## Proteins of small extracellular vesicles from mouse E14.5 tooth germ mesenchyme in 3D culture

At embryonic day 14.5 the mesenchyme of the mouse tooth germ carries the signals that induce tooth formation, but the cells lose this ability when expanded in culture. Tooth germ mesenchyme was separated from the epithelium with dispase, dissociated into single cells and cultured for about a day in U-bottom 3D wells in serum-containing medium. Small extracellular vesicles were then purified from the conditioned medium by differential centrifugation and ultracentrifugation.

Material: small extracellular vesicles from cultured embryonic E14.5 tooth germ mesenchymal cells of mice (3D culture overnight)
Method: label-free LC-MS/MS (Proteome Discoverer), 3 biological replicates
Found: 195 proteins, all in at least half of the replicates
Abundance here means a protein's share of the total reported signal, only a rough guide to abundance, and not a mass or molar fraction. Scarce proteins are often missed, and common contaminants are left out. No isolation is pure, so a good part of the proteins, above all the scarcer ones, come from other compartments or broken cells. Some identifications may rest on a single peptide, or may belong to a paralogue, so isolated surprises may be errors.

H4c1 – Histone H4	170000 ppm, annotated in: nucleus and chromosome
H2ac25 – Histone H2A type 3	130000 ppm, annotated in: nucleus and chromosome
H3-3a – Histone H3.3	77000 ppm, annotated in: nucleus and chromosome
Actb – Actin, cytoplasmic 1	66000 ppm, annotated in: cytoplasm and cytoskeleton
C3 – Complement C3	48000 ppm, annotated in: secreted and cell surface
Erlin2 – Erlin-2	27000 ppm, annotated in: endoplasmic reticulum
Thbs1 – Thrombospondin-1	22000 ppm, annotated in: secreted and cell surface
Col6a1 – Collagen alpha-1(VI) chain	21000 ppm, annotated in: secreted and extracellular space
Serpinf1 – Pigment epithelium-derived factor	18000 ppm, annotated in: secreted and melanosome
Hspa8 – Heat shock cognate 71 kDa protein	16000 ppm, annotated in: cytoplasm and melanosome
Tnc – Tenascin	16000 ppm, annotated in: secreted and extracellular space
Ldha – L-lactate dehydrogenase A chain	15000 ppm, annotated in: cytoplasm
Vcp – Transitional endoplasmic reticulum ATPase	15000 ppm, annotated in: cytoplasm and cytosol
Col1a1 – Collagen alpha-1(I) chain	14000 ppm, annotated in: secreted and extracellular space
Eef1a1 – Elongation factor 1-alpha 1	10000 ppm, annotated in: cytoplasm and nucleus
Psmb6 – Proteasome subunit beta type-6	9900 ppm, annotated in: cytoplasm and nucleus
Ywhaz – 14-3-3 protein zeta/delta	9700 ppm, annotated in: cytoplasm and melanosome
Gsn – Gelsolin	9100 ppm, annotated in: cytoplasm and cytoskeleton
Hsp90ab1 – Heat shock protein HSP 90-beta	8800 ppm, annotated in: cytoplasm and melanosome
Pkm – Pyruvate kinase PKM	8000 ppm, annotated in: cytoplasm and nucleus
Fn1 – Fibronectin	7800 ppm, annotated in: secreted and extracellular space
Psma3 – Proteasome subunit alpha type-3	6200 ppm, annotated in: cytoplasm and nucleus
Psma6 – Proteasome subunit alpha type-6	6100 ppm, annotated in: cytoplasm and nucleus
H1-4 – Histone H1.4	5700 ppm, annotated in: nucleus and chromosome
Tubb5 – Tubulin beta-5 chain	5700 ppm, annotated in: cytoplasm and cytoskeleton
Ahcy – Adenosylhomocysteinase	5200 ppm, annotated in: cytoplasm and melanosome
Col12a1 – Collagen alpha-1(XII) chain	5000 ppm, annotated in: secreted and extracellular space
Tuba1a – Tubulin alpha-1A chain	5000 ppm, annotated in: cytoplasm and cytoskeleton
Fbln1 – Fibulin-1	4700 ppm, annotated in: secreted and extracellular space
Comp – Cartilage oligomeric matrix protein	4700 ppm, annotated in: secreted and extracellular space
Hmgb1 – High mobility group protein B1	4600 ppm, annotated in: nucleus and cytoplasm
H2bc3 – Histone H2B type 1-B	4600 ppm, annotated in: nucleus and chromosome
C4b – Complement C4-B	4500 ppm, annotated in: secreted and cell surface
Vnn1 – Pantetheinase	4100 ppm, annotated in: cell membrane
Eif4a1 – Eukaryotic initiation factor 4A-I	3800 ppm, annotated in: cytoplasm and perinuclear region
Psmb4 – Proteasome subunit beta type-4	3400 ppm, annotated in: cytoplasm and nucleus
Actbl2 – Beta-actin-like protein 2	3000 ppm, annotated in: cytoplasm and cytoskeleton
Actn4 – Alpha-actinin-4	2900 ppm, annotated in: nucleus and cytoplasm
Psmb5 – Proteasome subunit beta type-5	2800 ppm, annotated in: cytoplasm and nucleus
Psma1 – Proteasome subunit alpha type-1	2500 ppm, annotated in: cytoplasm and nucleus
Pdia3 – Protein disulfide-isomerase A3	2300 ppm, annotated in: endoplasmic reticulum and melanosome
Dsp – Desmoplakin	2200 ppm, annotated in: cell junction and desmosome
Phb1 – Prohibitin 1	2100 ppm, annotated in: mitochondrion and nucleus
Ftl1 – Ferritin light chain 1	2100 ppm, annotated in: cytoplasm and cytoplasmic vesicle
Hspa5 – Endoplasmic reticulum chaperone BiP	2100 ppm, annotated in: endoplasmic reticulum and melanosome
Prdx2 – Peroxiredoxin-2	2100 ppm, annotated in: cytoplasm
Anxa2 – Annexin A2	2000 ppm, annotated in: secreted and extracellular space
Jup – Junction plakoglobin	1900 ppm, annotated in: cell junction and adherens junction
Acta1 – Actin, alpha skeletal muscle	1900 ppm, annotated in: cytoplasm and cytoskeleton
Prdx1 – Peroxiredoxin-1	1900 ppm, annotated in: cytoplasm
Ppia – Peptidyl-prolyl cis-trans isomerase A	1900 ppm, annotated in: cytoplasm and secreted
Kpnb1 – Importin subunit beta-1	1800 ppm, annotated in: cytoplasm and nucleus
Anxa6 – Annexin A6	1700 ppm, annotated in: cytoplasm and melanosome
Clu – Clusterin	1700 ppm, annotated in: secreted and nucleus
Cct3 – T-complex protein 1 subunit gamma	1700 ppm, annotated in: cytoplasm
Cfl1 – Cofilin-1	1700 ppm, annotated in: nucleus and cytoplasm
Syncrip – Heterogeneous nuclear ribonucleoprotein Q	1600 ppm, annotated in: nucleus and nucleoplasm
Col6a2 – Collagen alpha-2(VI) chain	1600 ppm, annotated in: secreted and extracellular space
Dpysl2 – Dihydropyrimidinase-related protein 2	1600 ppm, annotated in: cytoplasm and cytosol
Rpl18 – Large ribosomal subunit protein eL18	1600 ppm, annotated in: cytoplasm and cytosol
Cct8 – T-complex protein 1 subunit theta	1500 ppm, annotated in: cytoplasm and cytoskeleton
Eef1g – Elongation factor 1-gamma	1500 ppm
Atp5f1a – ATP synthase F(1) complex subunit alpha, mitochondrial	1400 ppm, annotated in: mitochondrion and cell membrane
Asns – Asparagine synthetase [glutamine-hydrolyzing]	1400 ppm
Rpsa – Small ribosomal subunit protein uS2	1400 ppm, annotated in: cell membrane and cytoplasm
Cfb – Complement factor B	1300 ppm, annotated in: secreted and cell surface
Uba52 – Ubiquitin-ribosomal protein eL40 fusion protein	1300 ppm, annotated in: cytoplasm and nucleus
Psma8 – Proteasome subunit alpha type-8	1300 ppm, annotated in: nucleus
Lum – Lumican	1200 ppm, annotated in: secreted and extracellular space
Gapdh – Glyceraldehyde-3-phosphate dehydrogenase	1200 ppm, annotated in: cytoplasm and cytosol
Eno1 – Alpha-enolase	1200 ppm, annotated in: cytoplasm and cell membrane
Mup17 – Major urinary protein 17	1200 ppm, annotated in: secreted
Hsp90aa1 – Heat shock protein HSP 90-alpha	1200 ppm, annotated in: nucleus and cytoplasm
Rps3 – Small ribosomal subunit protein uS3	1200 ppm, annotated in: cytoplasm and nucleus
Serpinh1 – Serpin H1	1100 ppm, annotated in: endoplasmic reticulum
Igf2r – Cation-independent mannose-6-phosphate receptor	1100 ppm, annotated in: Golgi and endosome membrane
Nme2 – Nucleoside diphosphate kinase B	1000 ppm, annotated in: cytoplasm and cell projection
Got2 – Aspartate aminotransferase, mitochondrial	1000 ppm, annotated in: mitochondrion and cell membrane
Pdia6 – Protein disulfide-isomerase A6	1000 ppm, annotated in: endoplasmic reticulum and cell membrane
Psmb2 – Proteasome subunit beta type-2	990 ppm, annotated in: cytoplasm and nucleus
Pkp1 – Plakophilin-1	990 ppm, annotated in: nucleus and cytoplasm
Krt18 – Keratin, type I cytoskeletal 18	960 ppm, annotated in: nucleus and cytoplasm
Eef2 – Elongation factor 2	940 ppm, annotated in: cytoplasm and nucleus
Col1a2 – Collagen alpha-2(I) chain	940 ppm, annotated in: secreted and extracellular space
Aldoa – Fructose-bisphosphate aldolase A	880 ppm, annotated in: cytoplasm and myofibril
Rdx – Radixin	870 ppm, annotated in: cell membrane and cytoplasm
Psma5 – Proteasome subunit alpha type-5	860 ppm, annotated in: cytoplasm and nucleus
Col3a1 – Collagen alpha-1(III) chain	850 ppm, annotated in: secreted and extracellular space
Pfn1 – Profilin-1	840 ppm, annotated in: cytoplasm and cytoskeleton
Cltc – Clathrin heavy chain 1	830 ppm, annotated in: cytoplasmic vesicle membrane and membrane
Psmb7 – Proteasome subunit beta type-7	820 ppm, annotated in: cytoplasm and nucleus
Rps18 – Small ribosomal subunit protein uS13	800 ppm, annotated in: cytoplasm
Psma4 – Proteasome subunit alpha type-4	800 ppm, annotated in: cytoplasm and nucleus
Hspd1 – 60 kDa heat shock protein, mitochondrial	770 ppm, annotated in: mitochondrion
Hsp90b1 – Endoplasmin	760 ppm, annotated in: endoplasmic reticulum and sarcoplasmic reticulum lumen
Slc25a3 – Solute carrier family 25 member 3	740 ppm, annotated in: mitochondrion
Ywhag – 14-3-3 protein gamma	720 ppm, annotated in: cytoplasm and cytosol
Cct2 – T-complex protein 1 subunit beta	700 ppm, annotated in: cytoplasm
Cp – Ceruloplasmin	690 ppm, annotated in: secreted
Etfb – Electron transfer flavoprotein subunit beta	630 ppm, annotated in: mitochondrion
Gdi2 – Rab GDP dissociation inhibitor beta	630 ppm, annotated in: cytoplasm and membrane
Matn4 – Matrilin-4	620 ppm, annotated in: secreted
Atp5f1b – ATP synthase F(1) complex catalytic subunit beta, mitochondrial	610 ppm, annotated in: mitochondrion
Snrpd3 – Small nuclear ribonucleoprotein Sm D3	580 ppm, annotated in: cytoplasm and cytosol
Pabpc1 – Polyadenylate-binding protein 1	580 ppm, annotated in: cytoplasm and stress granule
F11 – Coagulation factor XI	570 ppm, annotated in: secreted
Ilf2 – Interleukin enhancer-binding factor 2	560 ppm, annotated in: nucleus and nucleolus
Amy1 – Alpha-amylase 1	540 ppm, annotated in: secreted
Rpl7 – Large ribosomal subunit protein uL30	510 ppm, annotated in: cytoplasm
Anxa5 – Annexin A5	510 ppm
Rps9 – Small ribosomal subunit protein uS4	500 ppm, annotated in: cytoplasm and nucleus
Flna – Filamin-A	490 ppm, annotated in: cytoplasm and cell cortex
Cct6a – T-complex protein 1 subunit zeta	490 ppm, annotated in: cytoplasm
Set – Protein SET	480 ppm, annotated in: cytoplasm and cytosol
Tuba4a – Tubulin alpha-4A chain	470 ppm, annotated in: cytoplasm and cytoskeleton
Ywhaq – 14-3-3 protein theta	460 ppm, annotated in: cytoplasm
Rgn – Regucalcin	450 ppm, annotated in: cytoplasm
Nedd4 – E3 ubiquitin-protein ligase NEDD4	430 ppm, annotated in: cytoplasm and nucleus
Postn – Periostin	410 ppm, annotated in: Golgi and secreted
Uba1 – Ubiquitin-like modifier-activating enzyme 1	410 ppm, annotated in: cytoplasm and mitochondrion
Psmb3 – Proteasome subunit beta type-3	400 ppm, annotated in: cytoplasm and nucleus
Ddx5 – Probable ATP-dependent RNA helicase DDX5	380 ppm, annotated in: nucleus and nucleolus
Hnrnpk – Heterogeneous nuclear ribonucleoprotein K	380 ppm, annotated in: cytoplasm and nucleus
Alad – Delta-aminolevulinic acid dehydratase	380 ppm, annotated in: cytoplasm and cytosol
Ddx39b – Spliceosome RNA helicase Ddx39b	380 ppm, annotated in: nucleus and cytoplasm
Vdac1 – Non-selective voltage-gated ion channel VDAC1	370 ppm, annotated in: mitochondrion and cell membrane
Srsf2 – Serine/arginine-rich splicing factor 2	370 ppm, annotated in: nucleus and nucleoplasm
Rpn1 – Dolichyl-diphosphooligosaccharide--protein glycosyltransferase subunit 1	360 ppm, annotated in: endoplasmic reticulum
Hrg – Histidine-rich glycoprotein	360 ppm, annotated in: secreted
H2az2 – Histone H2A.V	360 ppm, annotated in: nucleus and chromosome
Hnrnpa2b1 – Heterogeneous nuclear ribonucleoproteins A2/B1	350 ppm, annotated in: nucleus and nucleoplasm
Rpl14 – Large ribosomal subunit protein eL14	350 ppm, annotated in: cytoplasm
Arhgdia – Rho GDP-dissociation inhibitor 1	340 ppm, annotated in: cytoplasm
Rplp0 – Large ribosomal subunit protein uL10	340 ppm, annotated in: nucleus and cytoplasm
Hnrnpab – Heterogeneous nuclear ribonucleoprotein A/B	330 ppm, annotated in: nucleus and cytoplasm
Thbs4 – Thrombospondin-4	330 ppm, annotated in: endoplasmic reticulum and sarcoplasmic reticulum
Rpl13a – Large ribosomal subunit protein uL13	320 ppm, annotated in: cytoplasm
Rps8 – Small ribosomal subunit protein eS8	320 ppm, annotated in: cytoplasm and membrane
Aldob – Fructose-bisphosphate aldolase B	310 ppm, annotated in: cytoplasm and cytosol
Srsf7 – Serine/arginine-rich splicing factor 7	310 ppm, annotated in: nucleus and cytoplasm
Rpl5 – Large ribosomal subunit protein uL18	300 ppm, annotated in: cytoplasm and nucleus
Hspa1a – Heat shock 70 kDa protein 1A	300 ppm, annotated in: cytoplasm and nucleus
Pros1 – Vitamin K-dependent protein S	300 ppm, annotated in: secreted
Sfpq – Splicing factor, proline- and glutamine-rich	290 ppm, annotated in: nucleus and cytoplasm
Ncl – Nucleolin	280 ppm, annotated in: nucleus and nucleolus
Gnb1 – Guanine nucleotide-binding protein G(I)/G(S)/G(T) subunit beta-1	280 ppm
Ywhae – 14-3-3 protein epsilon	270 ppm, annotated in: nucleus and cytoplasm
Mdh1 – Malate dehydrogenase, cytoplasmic	270 ppm, annotated in: cytoplasm and cytosol
Fscn1 – Fascin	260 ppm, annotated in: cytoplasm and cytosol
Syne3 – Nesprin-3	260 ppm, annotated in: nucleus and rough endoplasmic reticulum
Hnrnpc – Heterogeneous nuclear ribonucleoproteins C1/C2	250 ppm, annotated in: nucleus
Lmna – Prelamin-A/C	250 ppm, annotated in: nucleus and nucleoplasm
Lad1 – Ladinin-1	250 ppm, annotated in: secreted and extracellular space
Pcolce – Procollagen C-endopeptidase enhancer 1	240 ppm, annotated in: secreted
Vim – Vimentin	230 ppm, annotated in: cytoplasm and cytoskeleton
Igfbp2 – Insulin-like growth factor-binding protein 2	230 ppm, annotated in: secreted
Sf3b3 – Splicing factor 3B subunit 3	220 ppm, annotated in: nucleus
Rps4x – Small ribosomal subunit protein eS4	220 ppm, annotated in: cytoplasm and nucleus
Phgdh – D-3-phosphoglycerate dehydrogenase	210 ppm
Psmd11 – 26S proteasome non-ATPase regulatory subunit 11	200 ppm
Pepd – Xaa-Pro dipeptidase	200 ppm
Lrp1 – Prolow-density lipoprotein receptor-related protein 1	190 ppm, annotated in: cell membrane and membrane
Tcp1 – T-complex protein 1 subunit alpha	190 ppm, annotated in: cytoplasm and cytosol
Slc25a5 – ADP/ATP translocase 2	180 ppm, annotated in: mitochondrion and membrane
Dsg4 – Desmoglein-4	180 ppm, annotated in: cell membrane and cell junction
Npm1 – Nucleophosmin	170 ppm, annotated in: nucleus and nucleolus
Tufm – Elongation factor Tu, mitochondrial	170 ppm, annotated in: mitochondrion
Nid1 – Nidogen-1	170 ppm, annotated in: secreted and extracellular space
Ndufs3 – NADH dehydrogenase [ubiquinone] iron-sulfur protein 3, mitochondrial	170 ppm, annotated in: mitochondrion
Aldh2 – Aldehyde dehydrogenase, mitochondrial	170 ppm, annotated in: mitochondrion
Arf3 – ADP-ribosylation factor 3	170 ppm, annotated in: Golgi and cytoplasm
Ppp2cb – Serine/threonine-protein phosphatase 2A catalytic subunit beta isoform	170 ppm, annotated in: cytoplasm and nucleus
Pgam1 – Phosphoglycerate mutase 1	160 ppm
Hsd17b10 – 3-hydroxyacyl-CoA dehydrogenase type-2	160 ppm, annotated in: mitochondrion
Gnai2 – Guanine nucleotide-binding protein G(i) subunit alpha-2	160 ppm, annotated in: cytoplasm and cytoskeleton
Actg1 – Actin, cytoplasmic 2	150 ppm, annotated in: cytoplasm and cytoskeleton
Srsf3 – Serine/arginine-rich splicing factor 3	150 ppm, annotated in: nucleus and cytoplasm
Psmc2 – 26S proteasome regulatory subunit 7	150 ppm, annotated in: cytoplasm
Hnrnph1 – Heterogeneous nuclear ribonucleoprotein H	150 ppm, annotated in: nucleus and nucleoplasm
Pebp1 – Phosphatidylethanolamine-binding protein 1	140 ppm, annotated in: cytoplasm
Dnpep – Aspartyl aminopeptidase	140 ppm, annotated in: cytoplasm
Cct4 – T-complex protein 1 subunit delta	130 ppm, annotated in: cytoplasm and melanosome
Npepps – Puromycin-sensitive aminopeptidase	130 ppm, annotated in: cytoplasm and cytosol
Lamc1 – Laminin subunit gamma-1	130 ppm, annotated in: secreted and extracellular space
Rpl23 – Large ribosomal subunit protein uL14	130 ppm, annotated in: cytoplasm
Psmc3 – 26S proteasome regulatory subunit 6A	110 ppm, annotated in: cytoplasm and nucleus
Anxa1 – Annexin A1	100 ppm, annotated in: nucleus and cytoplasm
Rps10 – Small ribosomal subunit protein eS10	97 ppm, annotated in: cytoplasm and nucleus
Rps28 – Small ribosomal subunit protein eS28	91 ppm, annotated in: cytoplasm and cytosol
Hnrnpa1 – Heterogeneous nuclear ribonucleoprotein A1	86 ppm, annotated in: nucleus and cytoplasm
Pafah1b3 – Platelet-activating factor acetylhydrolase IB subunit alpha1	86 ppm, annotated in: cytoplasm
Tardbp – TAR DNA-binding protein 43	79 ppm, annotated in: nucleus and cytoplasm
Sptbn1 – Spectrin beta chain, non-erythrocytic 1	78 ppm, annotated in: cytoplasm and cytoskeleton
Rps5 – Small ribosomal subunit protein uS7	69 ppm, annotated in: cytoplasm and nucleus
Pxdn – Peroxidasin homolog	55 ppm, annotated in: secreted and extracellular space

Alongside common vesicle cargo such as cytoplasmic actin, Hsc70, 14-3-3 zeta, glycolytic enzymes and several proteasome subunits, the list carries many extracellular matrix proteins, including collagens I, VI and XII, tenascin, thrombospondin-1, fibronectin, fibulin-1 and COMP, consistent with a matrix-producing mesenchymal source. Core histones rank highest, which in ultracentrifuged vesicle pellets often reflects co-sedimenting nuclear material from dying cells. Because the cells were cultured in serum-containing medium, some complement and other plasma-type proteins may come from the medium rather than the cells.